Bacillus subtilis ycgT (Ferredoxin--NADP reductase 1)

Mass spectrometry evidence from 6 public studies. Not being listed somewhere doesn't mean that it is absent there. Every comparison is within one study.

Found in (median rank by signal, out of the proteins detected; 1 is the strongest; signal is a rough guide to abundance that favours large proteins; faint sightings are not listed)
* cultured cells; rank 750 of 1800 (4 studies, 660 to 950)
* pellicle biofilm; rank 900 of 2500 (1 study)

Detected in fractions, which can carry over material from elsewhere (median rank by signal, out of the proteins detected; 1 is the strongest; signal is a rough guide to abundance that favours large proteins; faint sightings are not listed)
* cultured cells, soluble fraction; rank 440 of 1700 (1 study)

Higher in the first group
* Bacillus subtilis 168 cells grown in LB; transition phase vs late exponential phase, wild type: 2.6× (n=4)
* Bacillus subtilis 168 cells grown in LB; transition phase vs late exponential phase, ymcA deletion: 1.6× (n=4)
* pellicle biofilm of Bacillus subtilis NCIB 3610; 20 h vs 8 h of biofilm growth: 8.2× (n=3)
* pellicle biofilm of Bacillus subtilis NCIB 3610; 32 h vs 8 h of biofilm growth: 6.1× (n=3)

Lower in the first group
* Bacillus subtilis PY79 cells with stop codons in rsbRA and rsbS and deletion of other stressosome components; 3% ethanol (60 min) vs untreated, in rsbRA/rsbS stop-codon strain: 2.5× (n=3)